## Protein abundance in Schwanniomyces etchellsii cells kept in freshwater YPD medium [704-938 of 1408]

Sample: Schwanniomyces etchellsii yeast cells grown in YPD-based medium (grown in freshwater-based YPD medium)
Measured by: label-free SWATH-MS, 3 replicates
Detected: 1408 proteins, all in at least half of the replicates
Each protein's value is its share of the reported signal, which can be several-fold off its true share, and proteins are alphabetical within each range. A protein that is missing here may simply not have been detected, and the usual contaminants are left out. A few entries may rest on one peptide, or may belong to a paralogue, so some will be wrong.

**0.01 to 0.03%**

| symbol | name | organism |
| --- | --- | --- |
| A0A4T0AKY1 |  |  |
| A0A510NXZ0 |  |  |
| A0A510NZ47 |  |  |
| A0A510P3A5 |  |  |
| A0A510P3M6 |  |  |
| A0A510P461 |  |  |
| A0A510P9F2 |  |  |
| A0A512U616 |  |  |
| A0A512U838 |  |  |
| A0A512U8N4 |  |  |
| A0A512U8N6 |  |  |
| A0A512UCX9 |  |  |
| A0A512UEL1 |  |  |
| ADE17 | Bifunctional phosphoribosylaminoimidazolecarboxamide formyltransferase/IMP cyclohydrolase | Candida albicans |
| APE3.1 | Peptide hydrolase | Scheffersomyces stipitis |
| ARG7 | Arginine biosynthesis bifunctional protein ArgJ, mitochondrial | Sugiyamaella lignohabitans |
| ARO3 | Phospho-2-dehydro-3-deoxyheptonate aldolase | Scheffersomyces stipitis |
| ATP5 | ATP synthase subunit 5, mitochondrial | Scheffersomyces stipitis |
| AWRI3580_g1191 | T-complex protein 1 subunit alpha | Hanseniaspora uvarum |
| B0A52_04362 | Argininosuccinate synthase | Exophiala mesophila |
| B0A52_08562 | Glutamate dehydrogenase | Exophiala mesophila |
| B9J08_001170 | Protein URE2 | Candidozyma auris |
| B9J08_001340 | Reduced viability upon starvation protein 161 | Candidozyma auris |
| B9J08_002778 | Threonine--tRNA ligase, cytoplasmic | Candidozyma auris |
| B9J08_005084 | Importin N-terminal domain-containing protein | Candidozyma auris |
| BB560_000447 | Ribosomal protein bL31m N-terminal domain-containing protein | Smittium megazygosporum |
| BN1211_2323 | Eukaryotic translation initiation factor 4C | Cyberlindnera jadinii |
| BON22_2986 | Pyruvate kinase | Cyberlindnera fabianii |
| BRENAR_LOCUS3897 | DEKNAAC104216 | Brettanomyces naardenensis |
| CAALFM_C109470CA | Sidoreflexin | Candida albicans |
| CAGL0K00671g | 40S ribosomal protein S14 | Candida glabrata |
| CAGL0M02937g | Ubiquitin domain-containing protein DSK2 | Candida glabrata |
| CANINC_000777 | Uncharacterized protein | Pichia inconspicua |
| CANTEDRAFT_106122 | Clathrin heavy chain | Candida tenuis |
| CANTEDRAFT_106592 | Ribose-5-phosphate isomerase | Candida tenuis |
| CANTEDRAFT_112316 | Aspartate-semialdehyde dehydrogenase | Candida tenuis |
| CANTEDRAFT_112328 | Nucleolar protein 56 | Candida tenuis |
| CANTEDRAFT_112342 | Inositol-3-phosphate synthase | Candida tenuis |
| CANTEDRAFT_112794 | Heat shock protein 70 | Candida tenuis |
| CANTEDRAFT_113714 | Proteasome subunit alpha type | Candida tenuis |
| CANTEDRAFT_116460 | Winged helix DNA-binding domain-containing protein | Candida tenuis |
| CAWG_01102 | Alpha-aminoadipate reductase | Candida albicans |
| CAWG_04520 | Carbon catabolite-derepressing protein kinase | Candida albicans |
| CC85DRAFT_253008 | uracil phosphoribosyltransferase | Cutaneotrichosporon oleaginosum |
| CC85DRAFT_287882 | S-(hydroxymethyl)glutathione dehydrogenase | Cutaneotrichosporon oleaginosum |
| CCT3 | T-complex protein 1 subunit gamma | Candida albicans |
| CCT4 | T-complex protein 1 subunit delta | Scheffersomyces stipitis |
| CCT7 | T-complex protein 1 subunit eta | Sugiyamaella lignohabitans |
| Cd36_31680 | Adenylosuccinate lyase | Candida dubliniensis |
| Cd36_82430 | Ribosomal protein of the large subunit, putative | Candida dubliniensis |
| Cd36_86570 | Saccharopine dehydrogenase [NADP(+), L-glutamate-forming] | Candida dubliniensis |
| Cd36_87780 | Mannose-1-phosphate guanyltransferase | Candida dubliniensis |
| CLUG_00057 | Cystathionine beta-synthase | Clavispora lusitaniae |
| CLUG_00735 | Vacuolar proton pump subunit B | Clavispora lusitaniae |
| CLUG_01402 | Acetyl-coenzyme A synthetase | Clavispora lusitaniae |
| CLUG_01668 | Mitochondrial import inner membrane translocase subunit | Clavispora lusitaniae |
| CLUG_02447 | Large ribosomal subunit protein uL18 C-terminal eukaryotes domain-containing protein | Clavispora lusitaniae |
| CLUG_02563 | Large ribosomal subunit protein mL49 | Clavispora lusitaniae |
| CLUG_04350 | Hexaprenyl pyrophosphate synthase | Clavispora lusitaniae |
| CLUG_04728 | 3,4-dihydroxy-2-butanone 4-phosphate synthase | Clavispora lusitaniae |
| CLUG_04971 | low-specificity L-threonine aldolase | Clavispora lusitaniae |
| CLUG_05845 | Elongation factor 3 | Clavispora lusitaniae |
| COQ5 | 2-methoxy-6-polyprenyl-1,4-benzoquinol methylase, mitochondrial | Ogataea parapolymorpha |
| COQ7 | 5-demethoxyubiquinone hydroxylase, mitochondrial | Clavispora lusitaniae |
| CORT_0A02870 | anthranilate synthase | Candida orthopsilosis |
| CORT_0A03050 | protein-serine/threonine phosphatase | Candida orthopsilosis |
| CORT_0A03800 | Yrb1 protein | Candida orthopsilosis |
| CORT_0C05720 | Ferrochelatase | Candida orthopsilosis |
| CORT_0D04680 | Succinate dehydrogenase [ubiquinone] iron-sulfur subunit, mitochondrial | Candida orthopsilosis |
| CORT_0D05790 | non-chaperonin molecular chaperone ATPase | Candida orthopsilosis |
| CORT_0D06480 | Proteasome subunit alpha type | Candida orthopsilosis |
| CORT_0E02230 | ATP-dependent RNA helicase SUB2 | Candida orthopsilosis |
| CORT_0E02980 | Pyruvate dehydrogenase E1 component subunit beta | Candida orthopsilosis |
| CORT_0E04830 | Fatty acid synthase subunit beta | Candida orthopsilosis |
| CORT_0E04890 | Large ribosomal subunit protein uL14m | Candida orthopsilosis |
| CORT_0E05680 | Sti1 protein | Candida orthopsilosis |
| cox2 | Cytochrome c oxidase subunit 2 | Pichia sorbitophila |
| CPAR2_108580 | Septin-type G domain-containing protein | Candida parapsilosis |
| CPAR2_110450 | TPR_REGION domain-containing protein | Candida parapsilosis |
| CPAR2_202670 | 26S proteasome regulatory subunit RPN1 | Candida parapsilosis |
| CPAR2_702510 | Iron-sulfur cluster assembly protein | Candida parapsilosis |
| CPAR2_702560 | Ribosomal_L18_c domain-containing protein | Candida parapsilosis |
| CTRG_02668 | Aspartate aminotransferase | Candida tropicalis |
| CTRG_03226 | Protein transport protein SEC24 | Candida tropicalis |
| CTRG_04793 | Translation initiation factor RLI1 | Candida tropicalis |
| CTRG_05589 | fumarate hydratase | Candida tropicalis |
| CTRG_06049 | Adenosylhomocysteinase | Candida tropicalis |
| CYBJADRAFT_166918 | 3-isopropylmalate dehydratase | Cyberlindnera jadinii |
| CYBJADRAFT_169843 | Malate synthase | Cyberlindnera jadinii |
| CYP61A1 | C-22 sterol desaturase ERG5 | Danielia oregonensis |
| D0859_14394 | Elongation factor Tu | Hortaea werneckii |
| DEHA2A02992g | Tubulin alpha chain | Debaryomyces hansenii |
| DEHA2B08184g | Endonuclease | Debaryomyces hansenii |
| DEHA2C03762g | DEHA2C03762p | Debaryomyces hansenii |
| DEHA2C09306g | Pyruvate carboxylase | Debaryomyces hansenii |
| DEHA2D02552g | Squalene synthase | Debaryomyces hansenii |
| DEHA2D09966g | Coronin | Debaryomyces hansenii |
| DEHA2D15950g | Nucleolar GTP-binding protein 1 | Debaryomyces hansenii |
| DEHA2E00836g | L-lactate dehydrogenase (cytochrome) | Debaryomyces hansenii |
| DEHA2E04906g | Clathrin heavy chain | Debaryomyces hansenii |
| DEHA2E07876g | MICOS complex subunit | Debaryomyces hansenii |
| DEHA2E11748g | DEHA2E11748p | Debaryomyces hansenii |
| DEHA2E19778g | Mitochondrial thiamine pyrophosphate carrier 1 | Debaryomyces hansenii |
| DEHA2E21274g | 3'(2'),5'-bisphosphate nucleotidase | Debaryomyces hansenii |
| DEHA2E21956g | Trehalose-6-phosphate synthase | Debaryomyces hansenii |
| DEHA2E22550g | Cyclin-dependent kinases regulatory subunit | Debaryomyces hansenii |
| DEHA2E23078g | DEHA2E23078p | Debaryomyces hansenii |
| DEHA2F12914g | Nuclear cap-binding protein complex subunit 1 | Debaryomyces hansenii |
| DEHA2F17798g | 2-oxoglutarate dehydrogenase, mitochondrial | Debaryomyces hansenii |
| DEHA2F20152g | DEHA2F20152p | Debaryomyces hansenii |
| DEHA2F25102g | Rab GDP dissociation inhibitor | Debaryomyces hansenii |
| DEHA2F26092g | Large ribosomal subunit protein mL44 | Debaryomyces hansenii |
| DEHA2G02926g | DEHA2G02926p | Debaryomyces hansenii |
| DEHA2G03718g | 40S ribosomal protein S24 | Debaryomyces hansenii |
| DEHA2G05610g | Ribonucleoside-diphosphate reductase | Debaryomyces hansenii |
| DEHA2G07502g | DNA-directed RNA polymerase subunit beta | Debaryomyces hansenii |
| DEHA2G20438g | DEHA2G20438p | Debaryomyces hansenii |
| DEHA2G23562g | Proteasome subunit alpha type | Debaryomyces hansenii |
| FBP1 | Fructose-1,6-bisphosphatase | Scheffersomyces stipitis |
| G210_0306 | leucine--tRNA ligase | Candida maltosa |
| G210_1144 | Carbamoyl phosphate synthase arginine-specific small chain | Candida maltosa |
| G210_2628 | assimilatory sulfite reductase (NADPH) | Candida maltosa |
| G210_2750 | NADH-cytochrome b5 reductase | Candida maltosa |
| G210_3184 | UDP-N-acetylglucosamine diphosphorylase | Candida maltosa |
| G210_3261 | Vacuolar protein sorting-associated protein 4 | Candida maltosa |
| G210_3740 | RNA helicase | Candida maltosa |
| G210_4589 | D-2-hydroxyglutarate dehydrogenase, mitochondrial | Candida maltosa |
| GDH2 | NAD-glutamate dehydrogenase | Scheffersomyces spartinae |
| GFA1 | glutamine--fructose-6-phosphate transaminase (isomerizing) | Wickerhamomyces ciferrii |
| GNLVRS02_ARAD1A03762g | Dolichol-phosphate mannosyltransferase subunit 1 | Blastobotrys adeninivorans |
| GNLVRS02_ARAD1B07062g | argininosuccinate lyase | Blastobotrys adeninivorans |
| GNLVRS02_ARAD1D26422g | ATP-dependent 6-phosphofructokinase | Blastobotrys adeninivorans |
| GRP2.3 | Osmotic stress induced protein | Scheffersomyces stipitis |
| HPODL_00057 | Pyrimidine-specific carbamoyl phosphate synthase-aspartate carbamoyl transferase | Ogataea parapolymorpha |
| HPODL_00420 | Dolichol-phosphate mannosyltransferase subunit 1 | Ogataea parapolymorpha |
| HPODL_01828 | Histone deacetylase | Ogataea parapolymorpha |
| HPODL_02009 | Actin-related protein 3 | Ogataea parapolymorpha |
| HPODL_02044 | Zn finger-containing GTPase- Activating Protein for ARF | Ogataea parapolymorpha |
| HPODL_02942 | Branched-chain-amino-acid aminotransferase | Ogataea parapolymorpha |
| HPODL_03666 | alcohol dehydrogenase | Ogataea parapolymorpha |
| HPODL_04198 | Proteasome subunit alpha type | Ogataea parapolymorpha |
| HPODL_04374 | C-1-tetrahydrofolate synthase, cytoplasmic | Ogataea parapolymorpha |
| HPODL_04635 | ornithine carbamoyltransferase | Ogataea parapolymorpha |
| HRP1 | Nuclear polyadenylated RNA-binding protein 4 | Kluyveromyces marxianus |
| HSP78 | Heat shock protein 78 | Kluyveromyces marxianus |
| HYPBUDRAFT_109240 | Fatty acid synthase subunit beta | Hyphopichia burtonii |
| I2JQQ4 |  |  |
| I2JRK4 |  |  |
| I2JZS1 |  |  |
| KAFR0A05540 | arginine--tRNA ligase | Kazachstania africana |
| KLTH0H08338g | Acetyl-CoA hydrolase | Lachancea thermotolerans |
| KRS1 | Lysine--tRNA ligase | Scheffersomyces stipitis |
| LELG_02009 | Purine nucleoside phosphorylase | Lodderomyces elongisporus |
| LELG_03854 | Fatty acid synthase subunit beta | Lodderomyces elongisporus |
| LELG_03974 | 26S proteasome regulatory subunit RPN8 | Lodderomyces elongisporus |
| LPD1 | Dihydrolipoyl dehydrogenase | Candida albicans |
| MAP2 | Methionine aminopeptidase 2 | Candida maltosa |
| MDH1 | Malate dehydrogenase | Cyberlindnera jadinii |
| MPUL0A03730 | Sulfate adenylyltransferase | Metschnikowia aff. |
| MPUL0A11980 | 26S proteasome regulatory particle ATPase Rpt4p | Metschnikowia aff. |
| MPUL0C03030 | Phosphotransferase | Metschnikowia aff. |
| NCB2 | Negative cofactor 2 transcription regulator complex subunit | Candida albicans |
| NDAI0G00410 | V-type proton ATPase proteolipid subunit | Naumovozyma dairenensis |
| NDAI0J01890 | Ketol-acid reductoisomerase, mitochondrial | Naumovozyma dairenensis |
| NIK1 | histidine kinase | Scheffersomyces stipitis |
| OLA1 | Obg-like ATPase 1 | Clavispora lusitaniae |
| PGUG_01075 | glycerol kinase | Meyerozyma guilliermondii |
| PGUG_01592 | Inorganic phosphate transporter PHO88 | Meyerozyma guilliermondii |
| PGUG_01598 | [NU+] prion formation protein 1 | Meyerozyma guilliermondii |
| PGUG_01792 | Inorganic pyrophosphatase | Meyerozyma guilliermondii |
| PGUG_01967 | CCT-beta | Meyerozyma guilliermondii |
| PGUG_02433 | NADH:ubiquinone reductase (non-electrogenic) | Meyerozyma guilliermondii |
| PGUG_02458 | Branched-chain-amino-acid aminotransferase | Meyerozyma guilliermondii |
| PGUG_02608 | thioredoxin-dependent peroxiredoxin | Meyerozyma guilliermondii |
| PGUG_02657 | Peroxidase | Meyerozyma guilliermondii |
| PGUG_03214 | 26S proteasome regulatory subunit RPN1 | Meyerozyma guilliermondii |
| PGUG_03307 | Ribosomal RNA small subunit methyltransferase NEP1 | Meyerozyma guilliermondii |
| PGUG_04289 | Uncharacterized protein | Meyerozyma guilliermondii |
| PGUG_04461 | VHS domain-containing protein | Meyerozyma guilliermondii |
| PGUG_05115 | 4Fe-4S ferredoxin-type domain-containing protein | Meyerozyma guilliermondii |
| PGUG_05524 | 26S proteasome regulatory subunit 7 homolog | Meyerozyma guilliermondii |
| PICST_72214 | Clathrin heavy chain | Scheffersomyces stipitis |
| PICST_86741 | Chromosome region maintenance protein 1 | Scheffersomyces stipitis |
| PICST_89309 | CCT-beta | Scheffersomyces stipitis |
| Piso0_000091 | GTP cyclohydrolase 1 | Pichia sorbitophila |
| Piso0_000107 | ATP-dependent 6-phosphofructokinase | Pichia sorbitophila |
| Piso0_000439 | Sterol 24-C-methyltransferase | Pichia sorbitophila |
| Piso0_000645 | 60S ribosomal protein L8 | Pichia sorbitophila |
| Piso0_000679 | Piso0_000679 protein | Pichia sorbitophila |
| Piso0_000744 | Phospho-2-dehydro-3-deoxyheptonate aldolase | Pichia sorbitophila |
| Piso0_000974 | Piso0_000974 protein | Pichia sorbitophila |
| Piso0_000992 | Piso0_000992 protein | Pichia sorbitophila |
| Piso0_001007 | Ribonucleoside-diphosphate reductase | Pichia sorbitophila |
| Piso0_001384 | Histone chaperone | Pichia sorbitophila |
| Piso0_001545 | Vesicular-fusion protein SEC18 | Pichia sorbitophila |
| Piso0_002030 | Piso0_002030 protein | Pichia sorbitophila |
| Piso0_002228 | Alanine--tRNA ligase | Pichia sorbitophila |
| Piso0_002618 | Homocysteine/cysteine synthase | Pichia sorbitophila |
| Piso0_003148 | Proteasome subunit alpha type | Pichia sorbitophila |
| Piso0_003385 | Eukaryotic translation initiation factor 3 subunit C | Pichia sorbitophila |
| Piso0_003531 | proline--tRNA ligase | Pichia sorbitophila |
| Piso0_003752 | Aminopeptidase | Pichia sorbitophila |
| Piso0_004447 | Methylenetetrahydrofolate dehydrogenase [NAD(+)] | Pichia sorbitophila |
| Piso0_004565 | Coatomer subunit beta' | Pichia sorbitophila |
| Piso0_004920 | Lon protease homolog, mitochondrial | Pichia sorbitophila |
| Piso0_005013 | serine C-palmitoyltransferase | Pichia sorbitophila |
| Piso0_005065 | Large ribosomal subunit protein mL44 | Pichia sorbitophila |
| Piso0_005298 | Piso0_005298 protein | Pichia sorbitophila |
| Piso0_005594 | Malate synthase | Pichia sorbitophila |
| PMI1 | Mannose-6-phosphate isomerase | Scheffersomyces stipitis |
| PSEUBRA_SCAF15g05747 | Threonine--tRNA ligase, cytoplasmic | Kalmanozyma brasiliensis |
| R9XD56 |  |  |
| R9XEH7 |  |  |
| R9XKZ5 |  |  |
| RHOBADRAFT_56299 | glutamate--tRNA ligase | Rhodotorula graminis |
| RNR2 | Ribonucleotide-diphosphate reductase subunit | Komagataella phaffii |
| S6E3E0 |  |  |
| S6E5W3 |  |  |
| S6E934 |  |  |
| SEC13 | COPII vesicle coat, Nup84 nuclear pore sub-complex and Seh1-associated (SEA) complex subunit | Komagataella phaffii |
| SFC1 | Mitochondrial thiamine pyrophosphate carrier 1 | Scheffersomyces stipitis |
| SOL2 | 6-phosphogluconolactonase-like protein | Scheffersomyces stipitis |
| SPOG_01192 | Glycerol-3-phosphate dehydrogenase | Schizosaccharomyces cryophilus |
| TBLA0A05250 | Ribosomal protein L37 | Henningerozyma blattae |
| TBLA0C05780 | Cytochrome b-c1 complex subunit 8 | Henningerozyma blattae |
| TDH1 | Glyceraldehyde-3-phosphate dehydrogenase | Candida dubliniensis |
| TYS1 | Tyrosine--tRNA ligase | Scheffersomyces stipitis |
| URM1 | Ubiquitin-related modifier 1 | Candida albicans |
| VIN7_9671 | Acc1p | Saccharomyces cerevisiae |
| VPS21 | Endosomal Rab family GTPase | Malassezia sympodialis |
| W97_03092 | Protein transport protein SEC24 | Coniosporium apollinis |
| W97_05117 | Transcriptional repressor Tup1 N-terminal domain-containing protein | Coniosporium apollinis |
| WICANDRAFT_51625 | TIGR01456 family HAD hydrolase | Wickerhamomyces anomalus |
| WICANDRAFT_65163 | Aspartate--tRNA ligase, cytoplasmic | Wickerhamomyces anomalus |
| WICANDRAFT_83736 | Sphingolipid long chain base-responsive protein PIL1 | Wickerhamomyces anomalus |